**Arabidopsis thaliana Probable pectinesterase/pectinesterase inhibitor 12 (PME12)**

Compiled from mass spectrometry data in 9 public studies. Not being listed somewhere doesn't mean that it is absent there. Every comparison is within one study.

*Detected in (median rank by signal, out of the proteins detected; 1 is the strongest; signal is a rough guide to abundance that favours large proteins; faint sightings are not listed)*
• leaf — #2500 of 4300 (1 study)
• whole plant — #5100 of 10000 (1 study)

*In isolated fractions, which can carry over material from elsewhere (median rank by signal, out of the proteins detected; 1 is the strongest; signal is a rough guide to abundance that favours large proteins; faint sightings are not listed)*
• leaf, apoplastic fluid — #240 of 1300 (1 study)
• leaf apoplast, apoplastic fluid (Arabidopsis thaliana with Albugo candida) — #510 of 2000 (1 study)

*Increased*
• ciaf1-1 mutant vs wild type Col-0 [leaves of mature rosette of Arabidopsis thaliana]: 1.7-fold (n=2)
• pNHP1 line vs wild type [leaves of 28-day-old Arabidopsis thaliana plants]: 2.8-fold (n=3)
• pNHP2 line vs wild type [leaves of 28-day-old Arabidopsis thaliana plants]: 3.3-fold (n=3)
• gnat7 knockout vs wild type [rosette leaves of 7-week-old Arabidopsis thaliana Col-0 plants grown in short days]: 1.9-fold (n=4)
• cold acclimation vs non-acclimated [apoplastic cell wall-associated proteins extracted with CaCl2 from rosettes of Arabidopsis thaliana accession Col-0]: 5.3-fold (n=4)
• snap33-1 mutant vs wild type [12-day-old Arabidopsis thaliana seedlings]: 5.4-fold (n=3)